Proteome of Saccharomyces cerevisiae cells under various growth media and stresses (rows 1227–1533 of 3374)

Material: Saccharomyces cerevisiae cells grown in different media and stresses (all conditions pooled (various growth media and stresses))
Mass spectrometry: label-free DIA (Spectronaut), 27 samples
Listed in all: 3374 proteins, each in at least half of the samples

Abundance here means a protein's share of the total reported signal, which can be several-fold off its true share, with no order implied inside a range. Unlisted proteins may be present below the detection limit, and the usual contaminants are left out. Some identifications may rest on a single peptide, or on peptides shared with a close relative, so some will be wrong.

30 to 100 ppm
{"gene": "AAH1", "protein name": "Adenine deaminase"}
{"gene": "ABP140", "protein name": "tRNA(Thr) (cytosine(32)-N(3))-methyltransferase"}
{"gene": "ACL4", "protein name": "Assembly chaperone of RPL4"}
{"gene": "ADD66", "protein name": "Proteasome assembly chaperone 2"}
{"gene": "ADE8", "protein name": "Phosphoribosylglycinamide formyltransferase"}
{"gene": "AFG2", "protein name": "ATPase family gene 2 protein"}
{"gene": "AIM45", "protein name": "Probable electron transfer flavoprotein subunit alpha, mitochondrial"}
{"gene": "ALB1", "protein name": "Ribosome biogenesis protein ALB1"}
{"gene": "ALG9", "protein name": "Alpha-1,2-mannosyltransferase ALG9"}
{"gene": "ALT1", "protein name": "Alanine aminotransferase, mitochondrial"}
{"gene": "AMD1", "protein name": "AMP deaminase"}
{"gene": "ANP1", "protein name": "Mannan polymerase II complex ANP1 subunit"}
{"gene": "AOS1", "protein name": "DNA damage tolerance protein RHC31"}
{"gene": "APM3", "protein name": "AP-3 complex subunit mu"}
{"gene": "ARC19", "protein name": "Actin-related protein 2/3 complex subunit 4"}
{"gene": "ARD1", "protein name": "N-terminal acetyltransferase A complex catalytic subunit ARD1"}
{"gene": "ARL1", "protein name": "ADP-ribosylation factor-like protein 1"}
{"gene": "ARO7", "protein name": "Chorismate mutase"}
{"gene": "ATG22", "protein name": "Autophagy-related protein 22"}
{"gene": "ATG27", "protein name": "Autophagy-related protein 27"}
{"gene": "ATG33", "protein name": "Autophagy-related protein 33"}
{"gene": "ATP15", "protein name": "ATP synthase subunit epsilon, mitochondrial"}
{"gene": "ATP18", "protein name": "ATP synthase subunit J, mitochondrial"}
{"gene": "ATP4", "protein name": "ATP synthase subunit 4, mitochondrial"}
{"gene": "ATR1/YMR279C", "protein name": "Aminotriazole resistance protein"}
{"gene": "AVO1", "protein name": "Target of rapamycin complex 2 subunit AVO1"}
{"gene": "BET3", "protein name": "Trafficking protein particle complex subunit BET3"}
{"gene": "BMS1", "protein name": "Ribosome biogenesis protein BMS1"}
{"gene": "BNA1", "protein name": "3-hydroxyanthranilate 3,4-dioxygenase"}
{"gene": "BNA7", "protein name": "Kynurenine formamidase"}
{"gene": "BRR2", "protein name": "Pre-mRNA-splicing helicase BRR2"}
{"gene": "BUD21", "protein name": "U3 small nucleolar RNA-associated protein 16"}
{"gene": "CAB1", "protein name": "Pantothenate kinase CAB1"}
{"gene": "CAC2", "protein name": "Chromatin assembly factor 1 subunit B"}
{"gene": "CCW14", "protein name": "Covalently-linked cell wall protein 14"}
{"gene": "CDC1", "protein name": "Cell division control protein 1"}
{"gene": "CDC10", "protein name": "Cell division control protein 10"}
{"gene": "CDC21", "protein name": "Thymidylate synthase"}
{"gene": "CDC25", "protein name": "Cell division control protein 25"}
{"gene": "CDC36", "protein name": "General negative regulator of transcription subunit 2"}
{"gene": "CEP3", "protein name": "Centromere DNA-binding protein complex CBF3 subunit B"}
{"gene": "CHS2", "protein name": "Chitin synthase 2"}
{"gene": "CHS5", "protein name": "Chitin biosynthesis protein CHS5"}
{"gene": "CKB2", "protein name": "Casein kinase II subunit beta'"}
{"gene": "CKS1", "protein name": "Cyclin-dependent kinases regulatory subunit"}
{"gene": "CNB1", "protein name": "Calcineurin subunit B"}
{"gene": "COQ2", "protein name": "4-hydroxybenzoate polyprenyltransferase, mitochondrial"}
{"gene": "COT1", "protein name": "Vacuolar zinc transporter COT1"}
{"gene": "COX17", "protein name": "Cytochrome c oxidase copper chaperone"}
{"gene": "COY1", "protein name": "Protein CASP"}
{"gene": "CUE1", "protein name": "Coupling of ubiquitin conjugation to ER degradation protein 1"}
{"gene": "CWC27", "protein name": "Peptidyl-prolyl isomerase CWC27"}
{"gene": "DBP10", "protein name": "ATP-dependent RNA helicase DBP10"}
{"gene": "DCS1", "protein name": "m7GpppX diphosphatase"}
{"gene": "DCW1", "protein name": "Mannan endo-1,6-alpha-mannosidase DCW1"}
{"gene": "DDP1", "protein name": "Diphosphoinositol polyphosphate phosphohydrolase DDP1"}
{"gene": "DFR1", "protein name": "Dihydrofolate reductase"}
{"gene": "DIG1", "protein name": "Down-regulator of invasive growth 1"}
{"gene": "DIS3", "protein name": "Exosome complex exonuclease DIS3"}
{"gene": "DLD2", "protein name": "D-2-hydroxyglutarate--pyruvate transhydrogenase DLD2"}
{"gene": "DNM1", "protein name": "Dynamin-related protein DNM1"}
{"gene": "DOP1", "protein name": "Protein DOP1"}
{"gene": "DPP1", "protein name": "Diacylglycerol pyrophosphate phosphatase 1"}
{"gene": "DST1", "protein name": "Transcription elongation factor S-II"}
{"gene": "DYN2", "protein name": "Dynein light chain 1, cytoplasmic"}
{"gene": "ECM14", "protein name": "Inactive metallocarboxypeptidase ECM14"}
{"gene": "ECM38", "protein name": "Glutathione hydrolase proenzyme"}
{"gene": "EFM4", "protein name": "Protein-lysine N-methyltransferase EFM4"}
{"gene": "EFM5", "protein name": "Protein-lysine N-methyltransferase EFM5"}
{"gene": "ELP2", "protein name": "Elongator complex protein 2"}
{"gene": "EMC5", "protein name": "ER membrane protein complex subunit 5"}
{"gene": "EMP70", "protein name": "Transmembrane 9 superfamily member 1"}
{"gene": "ENB1", "protein name": "Siderophore iron transporter ENB1"}
{"gene": "ERG12", "protein name": "Mevalonate kinase"}
{"gene": "ERG25", "protein name": "C-4 methylsterol oxidase ERG25"}
{"gene": "ERG8", "protein name": "Phosphomevalonate kinase"}
{"gene": "ERJ5", "protein name": "ER-localized J domain-containing protein 5"}
{"gene": "ERP2", "protein name": "Protein ERP2"}
{"gene": "ERV41", "protein name": "ER-derived vesicles protein ERV41"}
{"gene": "ERV46", "protein name": "ER-derived vesicles protein ERV46"}
{"gene": "ESF1", "protein name": "Pre-rRNA-processing protein ESF1"}
{"gene": "ETT1", "protein name": "Enhancer of translation termination 1"}
{"gene": "EUG1", "protein name": "Protein disulfide-isomerase EUG1"}
{"gene": "EXG2", "protein name": "Glucan 1,3-beta-glucosidase 2"}
{"gene": "FES1", "protein name": "Hsp70 nucleotide exchange factor FES1"}
{"gene": "FET4", "protein name": "Low-affinity Fe(2+) transport protein"}
{"gene": "FET5", "protein name": "Iron transport multicopper oxidase FET5"}
{"gene": "FSF1", "protein name": "Sideroflexin FSF1"}
{"gene": "FYV7", "protein name": "rRNA-processing protein FYV7"}
{"gene": "GCD2", "protein name": "Translation initiation factor eIF2B subunit delta"}
{"gene": "GCD7", "protein name": "Translation initiation factor eIF2B subunit beta"}
{"gene": "GIN4", "protein name": "Serine/threonine-protein kinase GIN4"}
{"gene": "GNA1", "protein name": "Glucosamine 6-phosphate N-acetyltransferase"}
{"gene": "GPM3", "protein name": "Phosphoglycerate mutase 3"}
{"gene": "GSC2", "protein name": "1,3-beta-glucan synthase component GSC2"}
{"gene": "GSH1", "protein name": "Glutamate--cysteine ligase"}
{"gene": "HEM13", "protein name": "Oxygen-dependent coproporphyrinogen-III oxidase"}
{"gene": "HFD1", "protein name": "Fatty aldehyde dehydrogenase HFD1"}
{"gene": "HPA3", "protein name": "D-amino-acid N-acetyltransferase HPA3"}
{"gene": "HPM1", "protein name": "Histidine protein methyltransferase 1"}
{"gene": "HRR25", "protein name": "Casein kinase I homolog HRR25"}
{"gene": "HSP31", "protein name": "Glutathione-independent glyoxalase HSP31"}
{"gene": "HSP42", "protein name": "Heat shock protein 42"}
{"gene": "HSP78", "protein name": "Heat shock protein 78, mitochondrial"}
{"gene": "HST4", "protein name": "NAD-dependent histone deacetylase HST4"}
{"gene": "HXT7", "protein name": "High-affinity hexose transporter HXT7"}
{"gene": "IGO1", "protein name": "mRNA stability protein IGO1"}
{"gene": "IMP3", "protein name": "U3 small nucleolar ribonucleoprotein protein IMP3"}
{"gene": "IRA1", "protein name": "Inhibitory regulator protein IRA1"}
{"gene": "IRC15", "protein name": "Increased recombination centers protein 15"}
{"gene": "IRC24", "protein name": "Benzil reductase ((S)-benzoin forming) IRC24"}
{"gene": "JEN1", "protein name": "Carboxylic acid transporter protein homolog"}
{"gene": "KAP104", "protein name": "Importin subunit beta-2"}
{"gene": "KEL3", "protein name": "Kelch repeat-containing protein 3"}
{"gene": "KEX1", "protein name": "Pheromone-processing carboxypeptidase KEX1"}
{"gene": "KRE6", "protein name": "Beta-glucan synthesis-associated protein KRE6"}
{"gene": "KRR1", "protein name": "KRR1 small subunit processome component"}
{"gene": "KXD1", "protein name": "Biogenesis of lysosome-related organelles complex 1 subunit KXD1"}
{"gene": "LAC1", "protein name": "Ceramide synthase LAC1"}
{"gene": "LAG1", "protein name": "Ceramide synthase LAG1"}
{"gene": "LAS17", "protein name": "Proline-rich protein LAS17"}
{"gene": "LCL2", "protein name": "Long chronological lifespan protein 2"}
{"gene": "LEA1", "protein name": "U2 small nuclear ribonucleoprotein A'"}
{"gene": "LIP1", "protein name": "Ceramide synthase subunit LIP1"}
{"gene": "LSC2", "protein name": "Succinate--CoA ligase [ADP-forming] subunit beta, mitochondrial"}
{"gene": "LSM7", "protein name": "LSM complex subunit LSM7"}
{"gene": "LSO2", "protein name": "Protein LSO2"}
{"gene": "LTP1", "protein name": "Low molecular weight phosphotyrosine protein phosphatase"}
{"gene": "LTV1", "protein name": "Protein LTV1"}
{"gene": "MAF1", "protein name": "Repressor of RNA polymerase III transcription MAF1"}
{"gene": "MAK21", "protein name": "Ribosome biogenesis protein MAK21"}
{"gene": "MAK5", "protein name": "ATP-dependent RNA helicase MAK5"}
{"gene": "MCM1", "protein name": "Pheromone receptor transcription factor"}
{"gene": "MDM20", "protein name": "N-terminal acetyltransferase B complex subunit MDM20"}
{"gene": "MDM38", "protein name": "Mitochondrial distribution and morphology protein 38"}
{"gene": "MET14", "protein name": "Adenylyl-sulfate kinase"}
{"gene": "MIC10", "protein name": "MICOS complex subunit MIC10"}
{"gene": "MNN10", "protein name": "Probable alpha-1,6-mannosyltransferase MNN10"}
{"gene": "MNN5", "protein name": "Alpha-1,2-mannosyltransferase MNN5"}
{"gene": "MPD2", "protein name": "Protein disulfide isomerase MPD2"}
{"gene": "MRP2", "protein name": "Small ribosomal subunit protein uS14m"}
{"gene": "MRPL7", "protein name": "Large ribosomal subunit protein uL5m"}
{"gene": "MRPS8", "protein name": "Small ribosomal subunit protein uS8m"}
{"gene": "MSS51", "protein name": "Protein MSS51, mitochondrial"}
{"gene": "MYO4", "protein name": "Myosin-4"}
{"gene": "NAS6", "protein name": "Probable 26S proteasome regulatory subunit p28"}
{"gene": "NBA1", "protein name": "Protein NBA1"}
{"gene": "NBR9", "protein name": "Endonuclease NBR9"}
{"gene": "NEO1", "protein name": "Phospholipid-transporting ATPase NEO1"}
{"gene": "NET1", "protein name": "Nucleolar protein NET1"}
{"gene": "NIC96", "protein name": "Nucleoporin NIC96"}
{"gene": "NIF3", "protein name": "NGG1-interacting factor 3"}
{"gene": "NIT3", "protein name": "Omega-amidase NIT3"}
{"gene": "NMT1", "protein name": "Glycylpeptide N-tetradecanoyltransferase"}
{"gene": "NOP12", "protein name": "Nucleolar protein 12"}
{"gene": "NOP15", "protein name": "Ribosome biogenesis protein 15"}
{"gene": "NPL6", "protein name": "Chromatin structure-remodeling complex subunit RSC7"}
{"gene": "NSG1", "protein name": "Protein NSG1"}
{"gene": "NUF2", "protein name": "Kinetochore protein NUF2"}
{"gene": "NUP116", "protein name": "Nucleoporin NUP116/NSP116"}
{"gene": "NUP57", "protein name": "Nucleoporin NUP57"}
{"gene": "NUP82", "protein name": "Nucleoporin NUP82"}
{"gene": "OAC1", "protein name": "Mitochondrial oxaloacetate transport protein"}
{"gene": "OCA1", "protein name": "Putative tyrosine-protein phosphatase OCA1"}
{"gene": "OM14", "protein name": "Mitochondrial outer membrane protein OM14"}
{"gene": "OST1", "protein name": "Dolichyl-diphosphooligosaccharide--protein glycosyltransferase subunit 1"}
{"gene": "OST6", "protein name": "Dolichyl-diphosphooligosaccharide--protein glycosyltransferase subunit OST6"}
{"gene": "OXP1", "protein name": "5-oxoprolinase"}
{"gene": "PAC10", "protein name": "Prefoldin subunit 3"}
{"gene": "PAF1", "protein name": "RNA polymerase II-associated protein 1"}
{"gene": "PAM18", "protein name": "Mitochondrial import inner membrane translocase subunit TIM14"}
{"gene": "PAN5", "protein name": "2-dehydropantoate 2-reductase"}
{"gene": "PAN6", "protein name": "Pantoate--beta-alanine ligase"}
{"gene": "PBP4", "protein name": "Protein PBP4"}
{"gene": "PCC1", "protein name": "EKC/KEOPS complex subunit PCC1"}
{"gene": "PCM1", "protein name": "Phosphoacetylglucosamine mutase"}
{"gene": "PDX3", "protein name": "Pyridoxamine 5'-phosphate oxidase"}
{"gene": "PEP1", "protein name": "Vacuolar protein sorting/targeting protein VPS10"}
{"gene": "PEP8", "protein name": "Carboxypeptidase Y-deficient protein 8"}
{"gene": "PEX19", "protein name": "Peroxisomal membrane protein import receptor PEX19"}
{"gene": "PFD1", "protein name": "Prefoldin subunit 1"}
{"gene": "PGA2", "protein name": "Processing of GAS1 and ALP protein 2"}
{"gene": "PHO91", "protein name": "Low-affinity phosphate transporter PHO91"}
{"gene": "PLP1", "protein name": "Phosducin-like protein 1"}
{"gene": "PLP2", "protein name": "Phosducin-like protein 2"}
{"gene": "PMT4", "protein name": "Dolichyl-phosphate-mannose--protein mannosyltransferase 4"}
{"gene": "POL31", "protein name": "DNA polymerase delta small subunit"}
{"gene": "POP2", "protein name": "Poly(A) ribonuclease POP2"}
{"gene": "POR2", "protein name": "Non-selective voltage-gated ion channel 2"}
{"gene": "PPH22", "protein name": "Serine/threonine-protein phosphatase PP2A-2 catalytic subunit"}
{"gene": "PPM1", "protein name": "Leucine carboxyl methyltransferase 1"}
{"gene": "PPT1", "protein name": "Serine/threonine-protein phosphatase T"}
{"gene": "PRE4", "protein name": "Proteasome subunit beta type-7"}
{"gene": "PRS5", "protein name": "Ribose-phosphate pyrophosphokinase 5"}
{"gene": "PSK2", "protein name": "Serine/threonine-protein kinase PSK2"}
{"gene": "PSP2", "protein name": "Protein PSP2"}
{"gene": "PST1", "protein name": "Cell wall mannoprotein PST1"}
{"gene": "RAD27", "protein name": "Flap endonuclease 1"}
{"gene": "RAP1", "protein name": "DNA-binding protein RAP1"}
{"gene": "RBD2", "protein name": "Rhomboid-type serine protease 2"}
{"gene": "RBG2", "protein name": "Ribosome-interacting GTPase 2"}
{"gene": "RCN2", "protein name": "Regulator of calcineurin 2"}
{"gene": "RDI1", "protein name": "Rho GDP-dissociation inhibitor"}
{"gene": "RER1", "protein name": "Protein RER1"}
{"gene": "RFC3", "protein name": "Replication factor C subunit 3"}
{"gene": "RFS1", "protein name": "Protein RFS1"}
{"gene": "RIM11", "protein name": "Serine/threonine-protein kinase RIM11/MSD1"}
{"gene": "RIO2", "protein name": "Serine/threonine-protein kinase RIO2"}
{"gene": "RLP24", "protein name": "Ribosome biogenesis protein RLP24"}
{"gene": "RMD8", "protein name": "Sporulation protein RMD8"}
{"gene": "RPB11", "protein name": "DNA-directed RNA polymerase II subunit RPB11"}
{"gene": "RPL22B", "protein name": "Large ribosomal subunit protein eL22B"}
{"gene": "RRD1", "protein name": "Serine/threonine-protein phosphatase 2A activator 1"}
{"gene": "RRP1", "protein name": "Ribosomal RNA-processing protein 1"}
{"gene": "RRP14", "protein name": "Ribosomal RNA-processing protein 14"}
{"gene": "RRP4", "protein name": "Exosome complex component RRP4"}
{"gene": "RRP43", "protein name": "Exosome complex component RRP43"}
{"gene": "RRP45", "protein name": "Exosome complex component RRP45"}
{"gene": "RRT2", "protein name": "Diphthine methyltransferase"}
{"gene": "RSA3", "protein name": "Ribosome assembly protein 3"}
{"gene": "RSC8", "protein name": "Chromatin structure-remodeling complex protein RSC8"}
{"gene": "RSN1", "protein name": "Uncharacterized protein RSN1"}
{"gene": "RTS1", "protein name": "Serine/threonine-protein phosphatase 2A 56 kDa regulatory subunit delta isoform"}
{"gene": "SCJ1", "protein name": "DnaJ-related protein SCJ1"}
{"gene": "SCS7", "protein name": "Ceramide very long chain fatty acid hydroxylase SCS7"}
{"gene": "SDS22", "protein name": "Protein phosphatase 1 regulatory subunit SDS22"}
{"gene": "SDS24", "protein name": "Protein SDS24"}
{"gene": "SEC12", "protein name": "Guanine nucleotide-exchange factor SEC12"}
{"gene": "SEC16", "protein name": "COPII coat assembly protein SEC16"}
{"gene": "SEC3", "protein name": "Exocyst complex component SEC3"}
{"gene": "SEC5", "protein name": "Exocyst complex component SEC5"}
{"gene": "SEC65", "protein name": "Signal recognition particle subunit SEC65"}
{"gene": "SED4", "protein name": "Putative guanine nucleotide-exchange factor SED4"}
{"gene": "SEH1", "protein name": "Nucleoporin SEH1"}
{"gene": "SER33", "protein name": "D-3-phosphoglycerate dehydrogenase 2"}
{"gene": "SEY1", "protein name": "Protein SEY1"}
{"gene": "SFH1", "protein name": "Chromatin structure-remodeling complex subunit SFH1"}
{"gene": "SGF73", "protein name": "SAGA complex subunit SGF73"}
{"gene": "SLY1", "protein name": "Protein SLY1"}
{"gene": "SMD1", "protein name": "Small nuclear ribonucleoprotein Sm D1"}
{"gene": "SMI1", "protein name": "Cell wall assembly regulator SMI1"}
{"gene": "SNC1", "protein name": "Synaptobrevin homolog 1"}
{"gene": "SNF7", "protein name": "Vacuolar-sorting protein SNF7"}
{"gene": "SNQ2", "protein name": "Protein SNQ2"}
{"gene": "SOP4", "protein name": "Protein SOP4"}
{"gene": "SPB1", "protein name": "27S pre-rRNA (guanosine(2922)-2'-O)-methyltransferase"}
{"gene": "SPC3", "protein name": "Signal peptidase complex subunit 3"}
{"gene": "SPT2", "protein name": "Protein SPT2"}
{"gene": "SRP14", "protein name": "Signal recognition particle subunit SRP14"}
{"gene": "SRP72", "protein name": "Signal recognition particle subunit SRP72"}
{"gene": "SSE2", "protein name": "Heat shock protein homolog SSE2"}
{"gene": "SSO2", "protein name": "Protein SSO2"}
{"gene": "STE23", "protein name": "A-factor-processing enzyme"}
{"gene": "STR3", "protein name": "Cystathionine beta-lyase"}
{"gene": "SUC2", "protein name": "Invertase 2"}
{"gene": "SUR2", "protein name": "Sphingolipid C4-hydroxylase SUR2"}
{"gene": "SVL3", "protein name": "Styryl dye vacuolar localization protein 3"}
{"gene": "SVP26", "protein name": "Protein SVP26"}
{"gene": "SXM1", "protein name": "Importin beta SMX1"}
{"gene": "SYP1", "protein name": "Suppressor of yeast profilin deletion"}
{"gene": "TAF5", "protein name": "SAGA complex/transcription factor TFIID complex subunit TAF5"}
{"gene": "TCB1", "protein name": "Tricalbin-1"}
{"gene": "TED1", "protein name": "Protein TED1"}
{"gene": "TIM23", "protein name": "Mitochondrial import inner membrane translocase subunit TIM23"}
{"gene": "TIM9", "protein name": "Mitochondrial import inner membrane translocase subunit TIM9"}
{"gene": "TMA16", "protein name": "Translation machinery-associated protein 16"}
{"gene": "TOS1", "protein name": "Probable circularly permuted 1,3-beta-glucanase TOS1"}
{"gene": "TRM112", "protein name": "Multifunctional methyltransferase subunit TRM112"}
{"gene": "TSC13", "protein name": "Very-long-chain enoyl-CoA reductase"}
{"gene": "TSC3", "protein name": "Serine palmitoyltransferase-regulating protein TSC3"}
{"gene": "TSR2", "protein name": "Pre-rRNA-processing protein TSR2"}
{"gene": "TSR4", "protein name": "20S rRNA accumulation protein 4"}
{"gene": "TY1B-LR3", "protein name": "Transposon Ty1-LR3 Gag-Pol polyprotein"}
{"gene": "TY2B-F/TY2B-GR2/TY2B-DR2", "protein name": "Transposon Ty2-F Gag-Pol polyprotein"}
{"gene": "UBP6", "protein name": "Ubiquitin carboxyl-terminal hydrolase 6"}
{"gene": "ULP1", "protein name": "Ubiquitin-like-specific protease 1"}
{"gene": "UTP10", "protein name": "U3 small nucleolar RNA-associated protein 10"}
{"gene": "UTP14", "protein name": "U3 small nucleolar RNA-associated protein 14"}
{"gene": "UTP18", "protein name": "U3 small nucleolar RNA-associated protein 18"}
{"gene": "UTP21", "protein name": "U3 small nucleolar RNA-associated protein 21"}
{"gene": "UTP22", "protein name": "U3 small nucleolar RNA-associated protein 22"}
{"gene": "UTR4", "protein name": "Enolase-phosphatase E1"}
{"gene": "VMA9", "protein name": "V-type proton ATPase subunit e"}
{"gene": "VPS60", "protein name": "Vacuolar protein-sorting-associated protein 60"}
{"gene": "XPT1", "protein name": "Xanthine phosphoribosyltransferase 1"}
{"gene": "YBL036C", "protein name": "Pyridoxal phosphate homeostasis protein"}
{"gene": "YBR056W", "protein name": "Uncharacterized glycosyl hydrolase YBR056W"}
{"gene": "YBT1", "protein name": "ATP-dependent bile acid permease"}
{"gene": "YCK2", "protein name": "Casein kinase I homolog 2"}
{"gene": "YCR016W", "protein name": "Uncharacterized protein YCR016W"}
{"gene": "YCR061W", "protein name": "Uncharacterized membrane protein YCR061W"}
{"gene": "YCR087C-A", "protein name": "UPF0743 protein YCR087C-A"}
{"gene": "YGK1", "protein name": "5'-deoxynucleotidase YGK1"}
{"gene": "YGR017W", "protein name": "Uncharacterized protein YGR017W"}
{"gene": "YIL002W-A", "protein name": "Uncharacterized protein YIL002W-A"}
{"gene": "YIM1", "protein name": "Protein YIM1"}
{"gene": "YJL055W", "protein name": "LOG family protein YJL055W"}
{"gene": "YKE2", "protein name": "Prefoldin subunit 6"}
{"gene": "YKL100C", "protein name": "Probable intramembrane protease YKL100C"}
{"gene": "YML079W", "protein name": "Uncharacterized protein YML079W"}
{"gene": "YMR074C", "protein name": "Uncharacterized protein YMR074C"}
{"gene": "YMR295C", "protein name": "Uncharacterized protein YMR295C"}
{"gene": "YOL057W", "protein name": "Probable dipeptidyl peptidase 3"}
{"gene": "YOR283W", "protein name": "Broad-specificity phosphatase YOR283W"}
{"gene": "YPD1", "protein name": "Phosphorelay intermediate protein YPD1"}
{"gene": "YRB2", "protein name": "Ran-specific GTPase-activating protein 2"}
{"gene": "YRO2", "protein name": "Protein YRO2"}